**Large neutral amino acids transporter small subunit 3 (SLC43A1) in Homo sapiens**

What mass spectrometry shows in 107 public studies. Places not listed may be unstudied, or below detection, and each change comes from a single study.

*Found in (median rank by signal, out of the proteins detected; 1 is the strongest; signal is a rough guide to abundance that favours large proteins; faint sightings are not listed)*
blood | #630 of 3400 (1 study)
pancreatic stroma | #1500 of 5300 (1 study)
infected red blood cells (Plasmodium falciparum with Homo sapiens) | #920 of 1900 (1 study)
exocrine pancreas | #2000 of 5800 (2 studies, 1800 to 2100)
prostate tumor orthograft (Homo sapiens with Mus musculus) | #1800 of 3000 (1 study)
exocrine pancreas parenchyma | #1700 of 2500 (1 study)
pancreas | #2100 of 3600 (4 studies, 1300 to 3100)
hepatocytes | #2500 of 4300 (6 studies, 1600 to 2900)
liver | #2700 of 4900 (11 studies, middle half 2200 to 3300)
primary hepatocytes | #2800 of 5400 (2 studies, 2600 to 3000)
prostate cancer organoids | #3200 of 7100 (1 study)
H460 cells | #3100 of 6500 (1 study)
SW480 cells | #3400 of 7900 (3 studies, 3200 to 4900)
LNCaP cells | #3200 of 6400 (2 studies, 3200 to 3300)
imBMEP-A cells | #2400 of 3500 (1 study)
hepatocyte spheroids | #2500 of 3700 (1 study)
K562 cells | #3700 of 7700 (7 studies, 3100 to 5500)
blastocyst | #3400 of 5800 (1 study)
MV4-11 cells | #4200 of 8400 (2 studies, 2500 to 5800)
A673 cells | #3600 of 6300 (1 study)
THP-1 cells | #3700 of 6200 (4 studies, 1300 to 4500)
metastatic pancreatic ductal adenocarcinoma tumor | #4100 of 7000 (1 study)
HL-60 cells | #3700 of 5600 (2 studies, 3300 to 4000)
KG-1a cells | #3800 of 6000 (1 study)
induced hepatocytes | #3800 of 5900 (1 study)
SW1463 cells | #4700 of 8600 (1 study)
SW620 cells | #4500 of 7900 (1 study)
Huh7 cells | #4700 of 7900 (6 studies, 2200 to 5700)
germinal vesicle oocytes | #4100 of 6000 (1 study)
Huh7 cells (Homo sapiens with MERS coronavirus) | #4500 of 6900 (1 study)
Ewing sarcoma cells | #4600 of 7300 (1 study)
HepG2 cells | #5100 of 8200 (8 studies, middle half 5000 to 5200)
PSN1 cells | #5500 of 8900 (1 study)
Huh7 cells (Homo sapiens with Severe acute respiratory syndrome coronavirus 2) | #5100 of 7600 (1 study)
pancreatic tumor | #5200 of 7600 (1 study)
HEK293 cells | #5600 of 8200 (1 study)
COR-L24 cells | #5800 of 8500 (1 study)
LS180 cells | #7100 of 11000 (1 study)

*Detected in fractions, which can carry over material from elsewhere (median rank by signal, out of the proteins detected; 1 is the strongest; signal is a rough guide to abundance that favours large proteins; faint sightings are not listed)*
BJAB cells, cell surface | #110 of 940 (1 study)
SEM cells, cell surface | #230 of 2400 (1 study)
SUP-B15 cells, cell surface | #260 of 2300 (1 study)
REH cells, cell surface | #250 of 2300 (1 study)
B-ALL cell lines, cell surface | #150 of 750 (1 study)
BV-173 cells, cell surface | #280 of 2500 (1 study)
KOPN-8 cells, cell surface | #300 of 2100 (1 study)
THP-1 cells, cell surface | #150 of 540 (1 study)
myeloma cell lines, cell surface | #230 of 850 (1 study)
TOM-1 cells, cell surface | #420 of 2300 (1 study)
BEL-1 cells, cell surface | #430 of 2300 (1 study)
pancreatic stellate cells, cell surface | #410 of 1800 (1 study)
RS4;11 cells, cell surface | #550 of 2600 (1 study)
RPMI 8226 cells, cell surface | #640 of 3400 (1 study)
AMO-1 cells, cell surface | #600 of 2600 (3 studies, 250 to 660)
EBV B lymphoblastoid cells, cell surface | #720 of 2700 (1 study)

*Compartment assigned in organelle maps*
plasma membrane | HCC827 cells, U251 cells, HEK293 cells

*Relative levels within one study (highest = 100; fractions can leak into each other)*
MDA-MB-157 cells 100, CAL-51 cells 64, HCC1143 cells 52, SUM149PT cells 48, down to BT-20 cells 28
hepatocytes 100, Kupffer cells 7
SEM cells cell surface 100, REH cells cell surface 81, SUP-B15 cells cell surface 69, BV-173 cells cell surface 56, down to EBV B lymphoblastoid cells cell surface 20
MHH-CALL-4 cells 100, MHH-CALL-2 cells 97, COG-LL-394h cells 94, COG-LL-355h cells 87, down to P12-ICHIKAWA cells 19
K562 cells 100, Jurkat cells 31, LPS141 cells 22, SK-MEL-2 cells 21, down to BLM cells 13

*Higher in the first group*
cultured human cells (FamC set); Torin vs DMSO: 1.4x (n=4)
cultured human cells (FamC set); Torin plus ATR inhibitor vs Torin alone: 1.5x (n=4)
cultured human cells (FamB set); Torin plus ATR inhibitor vs Torin alone: 1.7x (n=4)
cultured human cells; STM METTL3 inhibitor vs DMSO: 1.4x (n=4)
human cultured cells; cysteine vs untreated: 1.8x (n=3)
human hematopoietic stem cells cultured ex vivo; day 11 vs day 7 of culture: quantified only in Day 11 (n=4)
human Huh7 hepatoma cells; 10 mM FAC vs untreated: 1.9x (n=4)
human Huh7 hepatoma cells; 10 mM FAC with copper vs untreated: 1.7x (n=4)
induced hepatocytes differentiated from human iPSCs in culture vs human induced pluripotent stem cells; induced hepatocytes vs iPSCs, both control: quantified only in iHep control (n=5)
human Ff-I01 iPSCs differentiated into hepatocyte-like cells in 2D culture; day 17 of differentiation vs day 0 iPSCs: 24x (n=2)
human Ff-I01 iPSCs differentiated into hepatocyte-like cells in 2D culture; day 21 of differentiation vs day 0 iPSCs: 5.1x (n=3)
lysosomes isolated by Lyso-IP from human K562 CRISPRi cells (total lysosomal extract); MYLIP knockdown vs non-targeting control: 1.3x (n=3)
lysosomes isolated by Lyso-IP from human K562 CRISPRi cells (total lysosomal extract); ATP6V1E1 knockdown vs non-targeting control: 1.5x (n=3)
human LNCaP prostate cancer cells vs human RWPE-1 benign prostate epithelial cells; LNCaP prostate cancer cells vs benign RWPE-1 cells, both in MEM: quantified only in LNCaP (n=3)
human LNCaP cells; compound T (48 h) vs DMSO: 1.6x (n=3)
human MIA PaCa-2 pancreatic cancer cells; JPH203 vs untreated: 1.6x (n=3)
human NCI-H1944 lung adenocarcinoma cells; IFN-γ (48 h) vs no IFN-γ, both with PTP4A1 siRNA: 1.6x (n=3)
human PC3 prostate cancer cells vs human RWPE-1 benign prostate epithelial cells; PC3 prostate cancer cells vs benign RWPE-1 cells, both in MEM: quantified only in PC3 (n=3)

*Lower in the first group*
embryoid bodies differentiated from human hi12 iPSCs vs human hi12 induced pluripotent stem cells; embryoid bodies vs iPSCs: 2.8x (n=3)
microdissected parenchymal regions of pancreas from pancreatic ductal adenocarcinoma patients; neoplastic parenchyma vs histologically healthy acinar parenchyma: 4.4x (n=9)
human HEK293T cells; chronic heat stress 39 °C for 1 day vs 37 °C, wild type: 2.7x (n=3)
human HEK293T cells; chronic heat stress 39 °C for 4 days vs 37 °C, wild type: 5x (n=3)
human HEK293T cells; chronic heat stress 39 °C for 4 days vs 37 °C, Hsp90α knockout: 5.1x (n=3)
human HEK293T cells; chronic heat stress 39 °C for 4 days vs 37 °C, Hsp90β knockout: 2.6x (n=3)
lysosomes purified from human HEK293T cells; LYSET knockout vs wild type: 2.1x (n=3)
immature hepatocytes (day 16 of differentiation) derived from human embryonic stem cells; HNF4A DNA-binding domain deletion vs wild type, at day 16: quantified only in Day 16 WT (n=4)
human HL-60 acute myeloid leukemia cells; venetoclax-azacitidine resistant subline vs parental: 1.6x (n=4)
human HT-1080 fibrosarcoma cells; elesclomol with CuCl2 vs vehicle (DMSO): 1.4x (n=3)
human KOLF2.1J iPSCs differentiated into neurons in culture; day 3 of neuronal differentiation vs undifferentiated iPSCs: quantified only in day 0 (n=5)
human Ff-I01 iPSCs differentiated into hepatocyte-like cells in 2D culture; day 9 of differentiation vs day 0 iPSCs: 2.1x (n=3)
human K562 leukemia cells; CDS2 knockout vs control sgRNA: 1.9x (n=4)
human K562 cells stably transduced with a lentiviral vector; LIN28A overexpression vs empty vector: 1.4x (n=3)
membrane proteins from human lung adenocarcinoma cell lines; CL1-5 cell line vs CL1-0 cell line: quantified only in CL1-0 (n=3)
early-stage non-small cell lung cancer tumours; large cell carcinoma vs adenocarcinoma: 1.3x (n=22)
human MOLM-13 acute myeloid leukemia cells; 0.5 µM decitabine vs untreated: 2.4x (n=4)
extracellular vesicles secreted by human MOLM-14 acute myeloid leukemia cells; 100 nM crenolanib vs DMSO control: 1.4x (n=3)
formalin-fixed paraffin-embedded pancreas tissue from people; acinar cell carcinoma vs normal: quantified only in normal (n=9)
formalin-fixed paraffin-embedded pancreas tissue from people; pancreatoblastoma vs normal: quantified only in normal (n=9)
formalin-fixed paraffin-embedded pancreas tissue from people; pancreatic ductal adenocarcinoma vs normal: quantified only in normal (n=9)
human PSN1 pancreatic cancer cells; JNJ-64619178 plus indisulam (96 h) vs DMSO: 2x (n=8)
human SW620 colorectal adenocarcinoma cells; Pladienolide B (1.5 nM, 48 h) vs untreated: 1.5x (n=3)
human THP-1 monocytic cells; 40 nM bis-HTE-dd-cGAMP for 18 h vs untreated: 1.5x (n=4)
human U1 promonocytic cells latently infected with HIV-1; prostratin vs untreated: 1.9x (n=3)

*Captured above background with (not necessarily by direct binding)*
BirA*-FLAG bait BioID streptavidin pull-downs from human Flp-In T-REx 293 cells; Kir2.1 wild-type BioID vs transmembrane control BioID: quantified only in Kir2.1 WT (n=3)
streptavidin pull-downs from ER membrane fractions of human HEK293T cells treated with oleic acid; TurboID-TMEM120A vs TurboID-NES: 7.2x (n=3)
anti-Cav-1 pull-downs from human XG-21 myeloma cells vs anti-IgG isotype control pull-downs from human XG-21 myeloma cells; Cav-1 pull-down vs IgG isotype control pull-down: quantified only in Cav-1 IP (n=5)

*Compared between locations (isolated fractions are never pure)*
Homo sapiens CD4+ T cells; membrane/organelle fraction vs cytosol, resting cells: 2.5x higher (n=3)
Homo sapiens; hepatic stellate cells vs hepatocytes: quantified only in Hepatocytes (n=3)
extracellular vesicles from conditioned medium of human Jurkat cells; 100,000 g pellet vs 10,000 g pellet: 2.7x higher (n=3)
extracellular vesicles from human MDA-MB-231 breast cancer cells; MoVes vs small EVs: 1.5x lower (n=3)
Homo sapiens; ductal organoids vs exocrine tissue: 6.8x lower (n=2)
Homo sapiens; islets vs exocrine tissue, non-pregnant: 3.6x lower (n=6)

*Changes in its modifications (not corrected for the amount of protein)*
S285 phosphorylation (O75387): human SU-DHL-4 cells; additional 10% serum (10 min) vs untreated: 9.3x higher (n=4)